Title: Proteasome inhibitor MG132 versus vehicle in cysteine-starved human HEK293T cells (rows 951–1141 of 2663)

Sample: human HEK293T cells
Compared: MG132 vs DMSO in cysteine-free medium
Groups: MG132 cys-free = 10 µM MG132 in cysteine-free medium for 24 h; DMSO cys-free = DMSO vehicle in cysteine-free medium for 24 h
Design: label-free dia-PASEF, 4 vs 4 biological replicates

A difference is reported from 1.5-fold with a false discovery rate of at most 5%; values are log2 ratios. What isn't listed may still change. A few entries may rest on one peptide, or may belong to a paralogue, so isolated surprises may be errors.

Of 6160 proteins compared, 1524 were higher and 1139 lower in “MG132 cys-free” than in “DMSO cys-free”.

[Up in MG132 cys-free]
CCDC28A – Coiled-coil domain-containing protein 28A  +1.3, 4/4 agree, q=7e-06
POLR3C – DNA-directed RNA polymerase III subunit RPC3  +1.3, 4/4 agree, q=0.001
PUF60 – Poly(U)-binding-splicing factor PUF60  +1.3, 4/4 agree, q=6e-06
USP11 – Ubiquitin carboxyl-terminal hydrolase 11  +1.3, 4/4 agree, q=3e-05
CCDC134 – Coiled-coil domain-containing protein 134  +1.3, 4/4 agree, q=0.001
GPANK1 – G patch domain and ankyrin repeat-containing protein 1  +1.3, 4/4 agree, q=0.001
ACSL3 – Fatty acid CoA ligase Acsl3  +1.3, 4/4 agree, q=0.0003
GMPS – GMP synthase [glutamine-hydrolyzing]  +1.3, 4/4 agree, q=3e-05
ZNF3 – Zinc finger protein 3  +1.3, 4/4 agree, q=0.0005
NUP133 – Nuclear pore complex protein Nup133  +1.3, 4/4 agree, q=1e-05
PSMB5 – Proteasome subunit beta type-5  +1.3, 4/4 agree, q=0.0002
HDAC2 – Histone deacetylase 2  +1.3, 4/4 agree, q=8e-05
RUVBL2 – RuvB-like 2  +1.3, 4/4 agree, q=7e-05
SMARCD2 – SWI/SNF-related matrix-associated actin-dependent regulator of chromatin subfamily D member 2  +1.3, 4/4 agree, q=0.002
VRK2 – Serine/threonine-protein kinase VRK2  +1.3, 4/4 agree, q=0.008
RPL11 – Large ribosomal subunit protein uL5  +1.3, 4/4 agree, q=0.0005
RHOT2 – Mitochondrial Rho GTPase 2  +1.3, 4/4 agree, q=0.0001
GNB2 – Guanine nucleotide-binding protein G(I)/G(S)/G(T) subunit beta-2  +1.3, 4/4 agree, q=4e-05
COL1A1 – Collagen alpha-1(I) chain  +1.3, 4/4 agree, q=0.0002
GHDC – GH3 domain-containing protein  +1.2, 4/4 agree, q=0.03
BUB1 – Mitotic checkpoint serine/threonine-protein kinase BUB1  +1.2, 4/4 agree, q=2e-05
RAB31 – Ras-related protein Rab-31  +1.2, 4/4 agree, q=0.005
SLC39A1 – Zinc transporter ZIP1  +1.2, 4/4 agree, q=0.005
ELF4 – ETS-related transcription factor Elf-4  +1.2, 4/4 agree, q=6e-05
NOL11 – Nucleolar protein 11  +1.2, 4/4 agree, q=4e-05
TXNRD1 – Thioredoxin reductase 1, cytoplasmic  +1.2, 4/4 agree, q=2e-05
GNA11 – Guanine nucleotide-binding protein subunit alpha-11  +1.2, 4/4 agree, q=0.003
SH3BP5 – SH3 domain-binding protein 5  +1.2, 4/4 agree, q=0.0001
NUP85 – Nuclear pore complex protein Nup85  +1.2, 4/4 agree, q=0.0002
PDXK – Pyridoxal kinase  +1.2, 4/4 agree, q=3e-05
PPM1D – Protein phosphatase 1D  +1.2, 4/4 agree, q=0.0004
RNF111 – E3 ubiquitin-protein ligase Arkadia  +1.2, 4/4 agree, q=0.0002
BLMH – Bleomycin hydrolase  +1.2, 4/4 agree, q=0.0003
HSPA13 – Heat shock 70 kDa protein 13  +1.2, 4/4 agree, q=5e-05
SNRPD1 – Small nuclear ribonucleoprotein Sm D1  +1.2, 4/4 agree, q=0.005
GCLM – Glutamate--cysteine ligase regulatory subunit  +1.2, 4/4 agree, q=9e-06
ATP6V1H – V-type proton ATPase subunit H  +1.2, 4/4 agree, q=6e-05
RAB11FIP4 – Rab11 family-interacting protein 4  +1.2, 4/4 agree, q=0.0001
MRPL27 – Large ribosomal subunit protein bL27m  +1.2, 4/4 agree, q=0.02
SMU1 – WD40 repeat-containing protein SMU1  +1.2, 4/4 agree, q=2e-05
SLC38A2 – Sodium-coupled neutral amino acid symporter 2  +1.2, 4/4 agree, q=0.002
ATP5PO – ATP synthase peripheral stalk subunit OSCP, mitochondrial  +1.2, 4/4 agree, q=7e-05
DPP9 – Dipeptidyl peptidase 9  +1.2, 4/4 agree, q=0.007
RNF216 – E3 ubiquitin-protein ligase RNF216  +1.2, 4/4 agree, q=0.002
GABARAPL2 – Gamma-aminobutyric acid receptor-associated protein-like 2  +1.2, 4/4 agree, q=0.0002
COPB2 – Coatomer subunit beta'  +1.2, 4/4 agree, q=4e-05
EIF2B2 – Translation initiation factor eIF2B subunit beta  +1.2, 4/4 agree, q=0.0001
PPP2CB – Serine/threonine-protein phosphatase 2A catalytic subunit beta isoform  +1.2, 4/4 agree, q=2e-05
AKR1B1 – Aldo-keto reductase family 1 member B1  +1.2, 4/4 agree, q=0.0009
RPA1 – Replication protein A 70 kDa DNA-binding subunit  +1.2, 4/4 agree, q=0.0001
SAMD11 – Sterile alpha motif domain-containing protein 11  +1.2, 4/4 agree, q=0.0001
KIF22 – Kinesin-like protein KIF22  +1.2, 4/4 agree, q=2e-05
PREB – Guanine nucleotide-exchange factor SEC12  +1.2, 4/4 agree, q=0.0006
DCAF13 – DDB1- and CUL4-associated factor 13  +1.2, 4/4 agree, q=0.003
MON2 – Protein MON2 homolog  +1.2, 4/4 agree, q=0.0009
UBE2Z – Ubiquitin-conjugating enzyme E2 Z  +1.2, 4/4 agree, q=4e-05
ISOC1 – Isochorismatase domain-containing protein 1  +1.2, 4/4 agree, q=0.001
TNPO3 – Transportin-3  +1.2, 4/4 agree, q=9e-05
ERRFI1 – ERBB receptor feedback inhibitor 1  +1.2, 4/4 agree, q=8e-05
PGM1 – Phosphoglucomutase-1  +1.2, 4/4 agree, q=0.0002
DCTN3 – Dynactin subunit 3  +1.2, 4/4 agree, q=3e-05
COPG2 – Coatomer subunit gamma-2  +1.2, 4/4 agree, q=7e-05
AGL – Glycogen debranching enzyme  +1.2, 4/4 agree, q=0.0002
SKIC3 – Superkiller complex protein 3  +1.2, 4/4 agree, q=0.006
SEPTIN3 – Neuronal-specific septin-3  +1.2, 4/4 agree, q=0.02
RPS4X – Small ribosomal subunit protein eS4, X isoform  +1.2, 4/4 agree, q=0.001
PIBF1 – Progesterone-induced-blocking factor 1  +1.2, 4/4 agree, q=0.002
ARL2 – ADP-ribosylation factor-like protein 2  +1.2, 4/4 agree, q=0.0003
PLOD1 – Procollagen-lysine,2-oxoglutarate 5-dioxygenase 1  +1.2, 4/4 agree, q=0.0004
CCNH – Cyclin-H  +1.2, 4/4 agree, q=0.003
EIF3C – Eukaryotic translation initiation factor 3 subunit C  +1.2, 4/4 agree, q=6e-06
PRPF8 – Pre-mRNA-processing-splicing factor 8  +1.2, 4/4 agree, q=0.0003
WDR1 – WD repeat-containing protein 1  +1.2, 4/4 agree, q=7e-05
UAP1 – UDP-N-acetylhexosamine pyrophosphorylase  +1.2, 4/4 agree, q=5e-05
VAMP7 – Vesicle-associated membrane protein 7  +1.2, 4/4 agree, q=0.0006
HRAS – GTPase HRas  +1.2, 4/4 agree, q=0.001
CREB3L2 – Cyclic AMP-responsive element-binding protein 3-like protein 2  +1.2, 4/4 agree, q=0.001
ASNS – Asparagine synthetase [glutamine-hydrolyzing]  +1.2, 4/4 agree, q=0.001
EMC6 – ER membrane protein complex subunit 6  +1.2, 4/4 agree, q=0.009
EIF4A2 – Eukaryotic initiation factor 4A-II  +1.2, 4/4 agree, q=0.0004
MTR – Methionine synthase  +1.2, 4/4 agree, q=6e-05
UBE2B – Ubiquitin-conjugating enzyme E2 B  +1.2, 4/4 agree, q=4e-05
ABCE1 – ATP-binding cassette sub-family E member 1  +1.2, 4/4 agree, q=0.0004
CCDC138 – Coiled-coil domain-containing protein 138  +1.2, 4/4 agree, q=0.004
PRMT7 – Protein arginine N-methyltransferase 7  +1.2, 4/4 agree, q=0.002
AP1M1 – AP-1 complex subunit mu-1  +1.2, 4/4 agree, q=0.008
DCTN4 – Dynactin subunit 4  +1.2, 4/4 agree, q=0.002
HSPB8 – Heat shock protein beta-8  +1.2, 4/4 agree, q=0.0004
EIF4A3 – Eukaryotic initiation factor 4A-III  +1.2, 4/4 agree, q=2e-05
TNPO1 – Transportin-1  +1.2, 4/4 agree, q=2e-05
CTPS1 – CTP synthase 1  +1.2, 4/4 agree, q=6e-05
BET1 – BET1 homolog  +1.2, 4/4 agree, q=0.0002
UBR4 – E3 ubiquitin-protein ligase UBR4  +1.2, 4/4 agree, q=2e-05
ATP5PB – ATP synthase peripheral stalk subunit b, mitochondrial  +1.2, 4/4 agree, q=0.0006
RNF115 – E3 ubiquitin-protein ligase RNF115  +1.2, 4/4 agree, q=0.0001

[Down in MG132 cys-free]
FABP5 – Fatty acid-binding protein 5  -0.9, 4/4 agree, q=0.0004
WBP4 – WW domain-binding protein 4  -0.9, 4/4 agree, q=0.0007
LAMP2 – Lysosome-associated membrane glycoprotein 2  -0.9, 4/4 agree, q=6e-05
ATAD2B – ATPase family AAA domain-containing protein 2B  -0.9, 4/4 agree, q=0.0006
FKBP7 – Peptidyl-prolyl cis-trans isomerase FKBP7  -0.9, 4/4 agree, q=0.0002
TRMT1L – tRNA (guanine(27)-N(2))-dimethyltransferase  -0.9, 4/4 agree, q=0.01
EPS15 – Epidermal growth factor receptor substrate 15  -0.9, 4/4 agree, q=0.02
NDUFA2 – NADH dehydrogenase [ubiquinone] 1 alpha subcomplex subunit 2  -0.9, 4/4 agree, q=0.001
FAM234A – Protein FAM234A  -0.9, 4/4 agree, q=0.002
PPP1R14C – Protein phosphatase 1 regulatory subunit 14C  -0.9, 4/4 agree, q=0.0001
ARMCX5 – Armadillo repeat-containing X-linked protein 5  -0.9, 2/2 agree, q=0.03
CBX1 – Chromobox protein homolog 1  -0.9, 4/4 agree, q=0.0003
EML1 – Echinoderm microtubule-associated protein-like 1  -0.9, 4/4 agree, q=0.0005
WIPI2 – WD repeat domain phosphoinositide-interacting protein 2  -0.9, 4/4 agree, q=0.002
ZHX3 – Zinc fingers and homeoboxes protein 3  -0.9, 4/4 agree, q=0.0003
LSM3 – U6 snRNA-associated Sm-like protein LSm3  -0.9, 4/4 agree, q=0.0008
ZCCHC8 – Zinc finger CCHC domain-containing protein 8  -0.9, 4/4 agree, q=0.0003
CBL – E3 ubiquitin-protein ligase CBL  -0.9, 4/4 agree, q=0.002
CHD3 – Chromodomain-helicase-DNA-binding protein 3  -0.9, 3/3 agree, q=0.03
PAX2 – Paired box protein Pax-2  -0.9, 4/4 agree, q=0.003
NBDY – Negative regulator of P-body association  -0.9, 4/4 agree, q=0.02
POLR1G – DNA-directed RNA polymerase I subunit RPA34  -0.9, 4/4 agree, q=9e-05
FCHSD2 – F-BAR and double SH3 domains protein 2  -0.9, 4/4 agree, q=0.005
ORC2 – Origin recognition complex subunit 2  -0.9, 4/4 agree, q=4e-05
ZNF771 – Zinc finger protein 771  -0.9, 4/4 agree, q=0.0005
SPRY1 – Protein sprouty homolog 1  -0.9, 4/4 agree, q=0.0007
SZRD1 – SUZ RNA-binding domain-containing  -0.9, 4/4 agree, q=0.0002
SNAP29 – Synaptosomal-associated protein 29  -0.9, 4/4 agree, q=0.0003
AFDN – Afadin  -0.9, 4/4 agree, q=7e-05
PDCD5 – Programmed cell death protein 5  -0.9, 4/4 agree, q=0.0002
BCL2L1 – Bcl-2-like protein 1  -0.9, 4/4 agree, q=0.03
SFPQ – Splicing factor, proline- and glutamine-rich  -0.9, 4/4 agree, q=0.006
NDUFA3 – NADH dehydrogenase [ubiquinone] 1 alpha subcomplex subunit 3  -0.9, 4/4 agree, q=0.009
BACH2 – Transcription regulator protein BACH2  -0.9, 4/4 agree, q=0.002
TUT4 – Terminal uridylyltransferase 4  -0.9, 4/4 agree, q=0.003
MYL6 – Myosin light polypeptide 6  -0.9, 4/4 agree, q=0.0003
MECP2 – Methyl-CpG-binding protein 2  -0.9, 4/4 agree, q=7e-05
DNAJC12 – DnaJ homolog subfamily C member 12  -0.9, 4/4 agree, q=0.0007
ZMYM4 – Zinc finger MYM-type protein 4  -0.9, 4/4 agree, q=0.0001
CLEC16A – Protein CLEC16A  -0.9, 4/4 agree, q=0.0009
CD2AP – CD2-associated protein  -0.9, 4/4 agree, q=5e-05
PLCB3 – 1-phosphatidylinositol 4,5-bisphosphate phosphodiesterase beta-3  -0.9, 4/4 agree, q=0.02
CDV3 – Protein CDV3 homolog  -0.9, 4/4 agree, q=0.0002
BOLA1 – BolA-like protein 1  -0.9, 4/4 agree, q=0.0003
CWC15 – Spliceosome-associated protein CWC15 homolog  -0.9, 4/4 agree, q=0.0002
BLTP3A – Bridge-like lipid transfer protein family member 3A  -0.9, 4/4 agree, q=0.006
ZNF428 – Zinc finger protein 428  -0.9, 4/4 agree, q=0.001
QRICH1 – Transcriptional regulator QRICH1  -0.9, 4/4 agree, q=0.002
BCAS3 – BCAS3 microtubule associated cell migration factor  -0.9, 4/4 agree, q=0.0009
PTMA – Prothymosin alpha  -0.9, 4/4 agree, q=0.0003
XAB2 – Pre-mRNA-splicing factor SYF1  -0.9, 4/4 agree, q=0.0006
VIPAS39 – Spermatogenesis-defective protein 39 homolog  -0.9, 4/4 agree, q=0.0002
FKBP15 – FK506-binding protein 15  -0.9, 4/4 agree, q=0.0007
HMGA1 – High mobility group protein HMG-I/HMG-Y  -0.9, 4/4 agree, q=0.0001
OGFR – Opioid growth factor receptor  -0.9, 4/4 agree, q=0.007
LZIC – Protein LZIC  -0.9, 4/4 agree, q=0.0003
DDX10 – Probable ATP-dependent RNA helicase DDX10  -0.9, 4/4 agree, q=0.002
ACYP1 – Acylphosphatase-1  -0.9, 4/4 agree, q=0.0004
UCHL1 – Ubiquitin carboxyl-terminal hydrolase isozyme L1  -0.9, 4/4 agree, q=0.0006
PYGO2 – Pygopus homolog 2  -0.9, 4/4 agree, q=0.0003
EPB41 – Protein 4.1  -0.9, 4/4 agree, q=0.0009
SRSF2 – Serine/arginine-rich splicing factor 2  -0.9, 4/4 agree, q=0.0002
ADAR – Double-stranded RNA-specific adenosine deaminase  -0.9, 4/4 agree, q=6e-05
AGRN – Agrin  -0.9, 4/4 agree, q=0.002
PKIG – cAMP-dependent protein kinase inhibitor gamma  -0.9, 4/4 agree, q=0.0006
SRSF3 – Serine/arginine-rich splicing factor 3  -0.9, 4/4 agree, q=0.0004
SRSF5 – Serine/arginine-rich splicing factor 5  -0.9, 4/4 agree, q=0.0004
AHNAK – Neuroblast differentiation-associated protein AHNAK  -0.9, 4/4 agree, q=0.0001
BMP4 – Bone morphogenetic protein 4  -0.9, 4/4 agree, q=0.004
HEXIM2 – Protein HEXIM2  -0.9, 4/4 agree, q=0.0006
EIF2AK4 – eIF-2-alpha kinase GCN2  -0.9, 4/4 agree, q=0.0008
COBLL1 – Cordon-bleu protein-like 1  -0.9, 4/4 agree, q=0.0001
UFM1 – Ubiquitin-fold modifier 1  -0.9, 4/4 agree, q=0.0002
NCOA1 – Nuclear receptor coactivator 1  -0.9, 4/4 agree, q=8e-05
RFXAP – Regulatory factor X-associated protein  -0.9, 4/4 agree, q=0.0002
MCFD2 – Multiple coagulation factor deficiency protein 2  -0.9, 4/4 agree, q=0.0002
DBN1 – Drebrin  -0.9, 4/4 agree, q=0.0007
FUS – RNA-binding protein FUS  -0.9, 4/4 agree, q=0.0001
GMFG – Glia maturation factor gamma  -0.9, 4/4 agree, q=0.009
MAK16 – Protein MAK16 homolog  -0.9, 4/4 agree, q=0.0007
HMGB2 – High mobility group protein B2  -0.9, 4/4 agree, q=0.0001
RNF113A – E3 ubiquitin-protein ligase RNF113A  -0.9, 4/4 agree, q=0.001
CREB1 – Cyclic AMP-responsive element-binding protein 1  -0.9, 4/4 agree, q=0.0002
PRRC2A – Protein PRRC2A  -0.9, 4/4 agree, q=0.0001
GMFB – Glia maturation factor beta  -0.9, 4/4 agree, q=0.0004
RPS28 – Small ribosomal subunit protein eS28  -0.9, 4/4 agree, q=0.0002
SLX4 – Structure-specific endonuclease subunit SLX4  -0.9, 4/4 agree, q=0.0005
GTF3C2 – General transcription factor 3C polypeptide 2  -0.9, 4/4 agree, q=0.001
ATP5PD – ATP synthase peripheral stalk subunit d, mitochondrial  -0.9, 4/4 agree, q=0.0002
NECTIN1 – Nectin-1  -0.9, 4/4 agree, q=0.0002
RANBP1 – Ran-specific GTPase-activating protein  -0.9, 4/4 agree, q=0.002
EPN2 – Epsin-2  -0.9, 4/4 agree, q=0.01
DNMT3A – DNA (cytosine-5)-methyltransferase 3A  -0.9, 4/4 agree, q=0.006
STIM1 – Stromal interaction molecule 1  -0.9, 4/4 agree, q=0.0004
EPB41L3 – Band 4.1-like protein 3  -0.9, 4/4 agree, q=0.01
C1QBP – Complement component 1 Q subcomponent-binding protein, mitochondrial  -0.9, 4/4 agree, q=0.0002